# ACF2, Glucan endo-1,3-beta-D-glucosidase 2, Saccharomyces cerevisiae

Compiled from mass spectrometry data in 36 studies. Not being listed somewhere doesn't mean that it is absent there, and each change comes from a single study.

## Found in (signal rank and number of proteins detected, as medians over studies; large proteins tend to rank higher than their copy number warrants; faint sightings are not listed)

- cultured cells | rank 2200 of 3800 (31 studies, middle half 1700 to 2400)

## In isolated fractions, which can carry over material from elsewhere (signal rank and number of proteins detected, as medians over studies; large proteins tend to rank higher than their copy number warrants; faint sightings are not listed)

- cultured cells, chromatin | rank 560 of 4300 (2 studies, 550 to 580)
- cultured cells, nucleus | rank 720 of 3400 (1 study)

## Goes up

- wild-type Saccharomyces cerevisiae cells grown in SCD medium; tunicamycin (4 h) vs untreated: 2.2-fold (n=4)
- whole cells of Saccharomyces cerevisiae strain BY4741; oleate vs glucose as carbon source: 1.5-fold (n=4)
- haploid Saccharomyces cerevisiae cells grown in SCD medium; prior heat shock vs no heat shock, 1 h glucose starvation: 1.5-fold (n=4)

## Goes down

- chromatin fraction of alpha-factor G1-arrested Saccharomyces cerevisiae cells; Zeocin vs untreated, in wild-type cells: 2.5-fold (n=3)

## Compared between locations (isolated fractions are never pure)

- Saccharomyces cerevisiae cells expressing Rtn1 bait grown in SCD complete medium; Rtn1-isolated ER membranes vs whole cell lysate: 2.4-fold lower (n=3)